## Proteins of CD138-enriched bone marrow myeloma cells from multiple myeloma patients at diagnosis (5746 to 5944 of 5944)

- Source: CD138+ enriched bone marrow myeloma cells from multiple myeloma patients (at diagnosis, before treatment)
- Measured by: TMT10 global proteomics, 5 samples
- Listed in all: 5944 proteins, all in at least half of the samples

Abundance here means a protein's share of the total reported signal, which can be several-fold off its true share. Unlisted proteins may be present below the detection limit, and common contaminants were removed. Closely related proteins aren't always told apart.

- NADSYN1 – Glutamine-dependent NAD(+) synthetase — 5.3 ppm
- ANKRD27 – Ankyrin repeat domain-containing protein 27 — 5.3 ppm
- KRIT1 – Krev interaction trapped protein 1 — 5.2 ppm
- ABHD4 – (Lyso)-N-acylphosphatidylethanolamine lipase — 5.2 ppm
- PCBP3 – Poly(rC)-binding protein 3 — 5.2 ppm
- OSGEPL1 – tRNA N6-adenosine threonylcarbamoyltransferase, mitochondrial — 5.2 ppm
- RMND1 – Required for meiotic nuclear division protein 1 homolog — 5.2 ppm
- SVIL – Supervillin — 5.2 ppm
- FSAF1 – 40S small subunit processome assembly factor 1 — 5.2 ppm
- CRIPT – Cysteine-rich PDZ-binding protein — 5.1 ppm
- ATP5MF – ATP synthase F(0) complex subunit f, mitochondrial — 5.1 ppm
- OTUD7B/OTUD7A – OTU domain-containing protein 7B — 5.1 ppm
- ARHGAP10 – Rho GTPase-activating protein 10 — 5.1 ppm
- NOA1 – Nitric oxide-associated protein 1 — 5.1 ppm
- TRIP6 – Thyroid receptor-interacting protein 6 — 5.1 ppm
- ZNF460 – Zinc finger protein 460 — 5.1 ppm
- SLC25A51/SLC25A52 – Mitochondrial nicotinamide adenine dinucleotide transporter SLC25A51 — 5 ppm
- CHMP4C – Charged multivesicular body protein 4c — 5 ppm
- FCHO1 – F-BAR domain only protein 1 — 5 ppm
- LZTR1 – Leucine-zipper-like transcriptional regulator 1 — 5 ppm
- SYPL1 – Synaptophysin-like protein 1 — 4.9 ppm
- NCOA1 – Nuclear receptor coactivator 1 — 4.9 ppm
- MASTL – Serine/threonine-protein kinase greatwall — 4.9 ppm
- UBXN2B – UBX domain-containing protein 2B — 4.9 ppm
- LPCAT1 – Lysophosphatidylcholine acyltransferase 1 — 4.9 ppm
- TMEM41A – Transmembrane protein 41A — 4.9 ppm
- SNUPN – Snurportin-1 — 4.9 ppm
- RCBTB2 – RCC1 and BTB domain-containing protein 2 — 4.9 ppm
- RAD18 – E3 ubiquitin-protein ligase RAD18 — 4.9 ppm
- CTSW – Cathepsin W — 4.9 ppm
- RIC1 – Guanine nucleotide exchange factor subunit RIC1 — 4.9 ppm
- KRT18/KRT35 – Keratin, type I cytoskeletal 18 — 4.8 ppm
- R3HCC1L – Coiled-coil domain-containing protein R3HCC1L — 4.8 ppm
- AGTPBP1 – Cytosolic carboxypeptidase 1 — 4.8 ppm
- PIGG – GPI ethanolamine phosphate transferase 2, catalytic subunit — 4.8 ppm
- RPIA – Ribose-5-phosphate isomerase — 4.8 ppm
- HEXIM2 – Protein HEXIM2 — 4.7 ppm
- COA5 – Cytochrome c oxidase assembly factor 5 — 4.6 ppm
- CDK14 – Cyclin-dependent kinase 14 — 4.5 ppm
- RAP2C – Ras-related protein Rap-2c — 4.5 ppm
- C1orf198 – Uncharacterized protein C1orf198 — 4.5 ppm
- AHCYL2 – Adenosylhomocysteinase 3 — 4.5 ppm
- BRPF1 – Peregrin — 4.5 ppm
- ACSL6 – Long-chain-fatty-acid--CoA ligase 6 — 4.5 ppm
- FAM193A – Protein FAM193A — 4.4 ppm
- TXNDC15 – Thioredoxin domain-containing protein 15 — 4.4 ppm
- EIF4EBP1 – Eukaryotic translation initiation factor 4E-binding protein 1 — 4.3 ppm
- ZBTB40 – Zinc finger and BTB domain-containing protein 40 — 4.3 ppm
- TFCP2 – Alpha-globin transcription factor CP2 — 4.3 ppm
- RCHY1 – RING finger and CHY zinc finger domain-containing protein 1 — 4.3 ppm
- ATXN1 – Ataxin-1 — 4.3 ppm
- SMG6 – Telomerase-binding protein EST1A — 4.2 ppm
- DDHD2 – Triacylglycerol hydrolase DDHD2 — 4.2 ppm
- PMS1 – PMS1 protein homolog 1 — 4.2 ppm
- FAM8A1 – Protein FAM8A1 — 4.2 ppm
- TRIM27 – Zinc finger protein RFP — 4.2 ppm
- AKT2 – RAC-beta serine/threonine-protein kinase — 4.1 ppm
- ARHGAP6 – Rho GTPase-activating protein 6 — 4.1 ppm
- MCRIP2 – MAPK regulated corepressor interacting protein 2 — 4.1 ppm
- L3MBTL2/MBTD1 – Lethal(3)malignant brain tumor-like protein 2 — 4.1 ppm
- MIS18BP1 – Mis18-binding protein 1 — 4.1 ppm
- RNF5 – E3 ubiquitin-protein ligase RNF5 — 4.1 ppm
- SCARF1 – Scavenger receptor class F member 1 — 4.1 ppm
- PIGO – GPI ethanolamine phosphate transferase 3, catalytic subunit — 4 ppm
- DCP1A – mRNA-decapping enzyme 1A — 4 ppm
- MOSPD2 – Motile sperm domain-containing protein 2 — 4 ppm
- PDCD2 – Programmed cell death protein 2 — 4 ppm
- TRIM72 – Tripartite motif-containing protein 72 — 4 ppm
- TSR2 – Pre-rRNA-processing protein TSR2 homolog — 3.9 ppm
- GLMN – Glomulin — 3.9 ppm
- NDEL1 – Nuclear distribution protein nudE-like 1 — 3.9 ppm
- ADSS1 – Adenylosuccinate synthetase isozyme 1 — 3.9 ppm
- ISCA2 – Iron-sulfur cluster assembly 2 homolog, mitochondrial — 3.9 ppm
- TUT4 – Terminal uridylyltransferase 4 — 3.9 ppm
- MRS2 – Magnesium transporter MRS2 homolog, mitochondrial — 3.8 ppm
- WDR45B – WD repeat domain phosphoinositide-interacting protein 3 — 3.8 ppm
- KANSL2 – KAT8 regulatory NSL complex subunit 2 — 3.7 ppm
- CWC25 – Pre-mRNA-splicing factor CWC25 homolog — 3.7 ppm
- COPZ2 – Coatomer subunit zeta-2 — 3.7 ppm
- NFATC2IP – NFATC2-interacting protein — 3.7 ppm
- NAGLU – Alpha-N-acetylglucosaminidase — 3.7 ppm
- PF4V1 – Platelet factor 4 variant — 3.7 ppm
- SSBP3 – Single-stranded DNA-binding protein 3 — 3.6 ppm
- BCOR/BCORL1 – BCL-6 corepressor — 3.6 ppm
- ANKLE1 – Ankyrin repeat and LEM domain-containing protein 1 — 3.5 ppm
- ACOT8 – Acyl-coenzyme A thioesterase 8 — 3.5 ppm
- CEP55 – Centrosomal protein of 55 kDa — 3.4 ppm
- SMARCA1 – SWI/SNF-related matrix-associated actin-dependent regulator of chromatin subfamily A member 1 — 3.4 ppm
- ENTPD4 – Ectonucleoside triphosphate diphosphohydrolase 4 — 3.4 ppm
- FPGT/TNNI3K – Fucose-1-phosphate guanylyltransferase — 3.4 ppm
- DHRS7B – Dehydrogenase/reductase SDR family member 7B — 3.4 ppm
- MLLT3 – Protein AF-9 — 3.4 ppm
- NFIC – Nuclear factor 1 C-type — 3.3 ppm
- NRDE2 – Nuclear exosome regulator NRDE2 — 3.3 ppm
- RASA4/RASA4B – Ras GTPase-activating protein 4 — 3.3 ppm
- SLC39A14 – Metal cation symporter ZIP14 — 3.3 ppm
- IRF7 – Interferon regulatory factor 7 — 3.3 ppm
- PRKCQ – Protein kinase C theta type — 3.3 ppm
- MYH6 – Myosin-6 — 3.3 ppm
- ADAM9 – Disintegrin and metalloproteinase domain-containing protein 9 — 3.2 ppm
- CLEC11A – C-type lectin domain family 11 member A — 3.2 ppm
- L3HYPDH – Trans-3-hydroxy-L-proline dehydratase — 3.2 ppm
- FBN1 – Fibrillin-1 — 3.2 ppm
- AIM2 – Interferon-inducible protein AIM2 — 3.2 ppm
- CBFA2T3 – Protein CBFA2T3 — 3.1 ppm
- CCN2 – CCN family member 2 — 3.1 ppm
- SMG5 – Nonsense-mediated mRNA decay factor SMG5 — 3.1 ppm
- DNAJB4 – DnaJ homolog subfamily B member 4 — 3.1 ppm
- GINS4 – DNA replication complex GINS protein SLD5 — 3 ppm
- FANCD2 – Fanconi anemia group D2 protein — 3 ppm
- SLAMF6 – SLAM family member 6 — 2.9 ppm
- FRMD8/FRMD8P1 – FERM domain-containing protein 8 — 2.9 ppm
- ARL2BP – ADP-ribosylation factor-like protein 2-binding protein — 2.9 ppm
- WASH6P – WAS protein family homolog 6 — 2.9 ppm
- GTPBP2 – GTP-binding protein 2 — 2.8 ppm
- NENF – Neudesin — 2.8 ppm
- PARVG – Gamma-parvin — 2.7 ppm
- FBXO6 – F-box only protein 6 — 2.7 ppm
- EZH2 – Histone-lysine N-methyltransferase EZH2 — 2.7 ppm
- PWP2 – Periodic tryptophan protein 2 homolog — 2.7 ppm
- CD86 – T-lymphocyte activation antigen CD86 — 2.7 ppm
- JAM3 – Junctional adhesion molecule C — 2.7 ppm
- DNMT3A – DNA (cytosine-5)-methyltransferase 3A — 2.6 ppm
- SIRT3 – NAD-dependent protein deacetylase sirtuin-3, mitochondrial — 2.6 ppm
- ZNF417 – Zinc finger protein 417 — 2.6 ppm
- COMMD7 – COMM domain-containing protein 7 — 2.6 ppm
- PHC2 – Polyhomeotic-like protein 2 — 2.6 ppm
- RFTN1 – Raftlin — 2.6 ppm
- LRIF1 – Ligand-dependent nuclear receptor-interacting factor 1 — 2.5 ppm
- XPO6 – Exportin-6 — 2.5 ppm
- C9orf72 – Guanine nucleotide exchange factor C9orf72 — 2.5 ppm
- NBEA – Neurobeachin — 2.5 ppm
- ADPRH – ADP-ribosylhydrolase ARH1 — 2.5 ppm
- CLN6 – Ceroid-lipofuscinosis neuronal protein 6 — 2.4 ppm
- CBX7 – Chromobox protein homolog 7 — 2.4 ppm
- MIS18A – Protein Mis18-alpha — 2.4 ppm
- ANKIB1 – Ankyrin repeat and IBR domain-containing protein 1 — 2.3 ppm
- TOR1A – Torsin-1A — 2.3 ppm
- PIK3CB – Phosphatidylinositol 4,5-bisphosphate 3-kinase catalytic subunit beta isoform — 2.3 ppm
- TFAP4 – Transcription factor AP-4 — 2.3 ppm
- RANBP6 – Ran-binding protein 6 — 2.2 ppm
- CAMKMT – Calmodulin-lysine N-methyltransferase — 2.1 ppm
- RFX1 – MHC class II regulatory factor RFX1 — 2.1 ppm
- RAB13 – Ras-related protein Rab-13 — 2.1 ppm
- GATM – Glycine amidinotransferase, mitochondrial — 2.1 ppm
- CT45A3/CT45A1/CT45A2/… – Cancer/testis antigen family 45 member A3 — 2.1 ppm
- ERCC6 – DNA excision repair protein ERCC-6 — 2.1 ppm
- ALKBH8 – tRNA (carboxymethyluridine(34)-5-O)-methyltransferase ALKBH8 — 2.1 ppm
- ASDURF – ASNSD1 upstream open reading frame protein — 2.1 ppm
- STAM2 – Signal transducing adapter molecule 2 — 2.1 ppm
- ARG2 – Arginase-2, mitochondrial — 1.9 ppm
- C1QA – Complement C1q subcomponent subunit A — 1.9 ppm
- ARHGEF5/ARHGEF35 – Rho guanine nucleotide exchange factor 5 — 1.9 ppm
- SNX14 – Sorting nexin-14 — 1.9 ppm
- SCRN3 – Secernin-3 — 1.9 ppm
- MED28 – Mediator of RNA polymerase II transcription subunit 28 — 1.8 ppm
- TAB2/TAB3 – TGF-beta-activated kinase 1 and MAP3K7-binding protein 2 — 1.8 ppm
- ECT2 – Protein ECT2 — 1.7 ppm
- UBN1 – Ubinuclein-1 — 1.7 ppm
- MAGEB1 – Melanoma-associated antigen B1 — 1.7 ppm
- PUSL1 – tRNA pseudouridine synthase-like 1 — 1.7 ppm
- MORF4L1 – Mortality factor 4-like protein 1 — 1.7 ppm
- ZC3H3 – Zinc finger CCCH domain-containing protein 3 — 1.6 ppm
- MAGEA1/MAGEC3/MAGEB16/… – Melanoma-associated antigen 1 — 1.6 ppm
- FNIP1 – Folliculin-interacting protein 1 — 1.6 ppm
- EFEMP1 – EGF-containing fibulin-like extracellular matrix protein 1 — 1.6 ppm
- STX10 – Syntaxin-10 — 1.6 ppm
- TAL1 – T-cell acute lymphocytic leukemia protein 1 — 1.6 ppm
- TOR3A – Torsin-3A — 1.5 ppm
- CHURC1 – Protein Churchill — 1.5 ppm
- UVSSA – UV-stimulated scaffold protein A — 1.5 ppm
- NIN – Ninein — 1.5 ppm
- RNF115 – E3 ubiquitin-protein ligase RNF115 — 1.4 ppm
- LIME1 – Lck interacting transmembrane adaptor 1 — 1.4 ppm
- SIGLEC1 – Sialoadhesin — 1.4 ppm
- IGLV2-8/IGLV2-11 – Immunoglobulin lambda variable 2-8 — 1.4 ppm
- STK25 – Serine/threonine-protein kinase 25 — 1.4 ppm
- GNG10 – Guanine nucleotide-binding protein G(I)/G(S)/G(O) subunit gamma-10 — 1.4 ppm
- SORBS1 – Sorbin and SH3 domain-containing protein 1 — 1.4 ppm
- TCF12 – Transcription factor 12 — 1.3 ppm
- ITGA3 – Integrin alpha-3 — 1.3 ppm
- MAOA – Amine oxidase [flavin-containing] A — 1.3 ppm
- ARF1 – ADP-ribosylation factor 1 — 1.2 ppm
- PAGE2B/PAGE2 – Putative G antigen family E member 3 — 1.2 ppm
- PEX1 – Peroxisomal ATPase PEX1 — 1.2 ppm
- PAPOLG – Poly(A) polymerase gamma — 1.2 ppm
- CLIP2 – CAP-Gly domain-containing linker protein 2 — 1.2 ppm
- NCOA4 – Nuclear receptor coactivator 4 — 1.1 ppm
- MBNL3 – Muscleblind-like protein 3 — 1 ppm
- CRYBG1 – Beta/gamma crystallin domain-containing protein 1 — 0.96 ppm
- CFI – Complement factor I — 0.92 ppm
- CDC42EP4 – Cdc42 effector protein 4 — 0.9 ppm
- MAST4 – Microtubule-associated serine/threonine-protein kinase 4 — 0.85 ppm
- CAND2 – Cullin-associated NEDD8-dissociated protein 2 — 0.83 ppm
- KCTD3 – BTB/POZ domain-containing protein KCTD3 — 0.79 ppm
- ANO8 – Anoctamin-8 — 0.72 ppm
- DNAJB14 – DnaJ homolog subfamily B member 14 — 0.64 ppm
- POLE – DNA polymerase epsilon catalytic subunit A — 0.63 ppm
- OSBP2 – Oxysterol-binding protein 2 — 0.63 ppm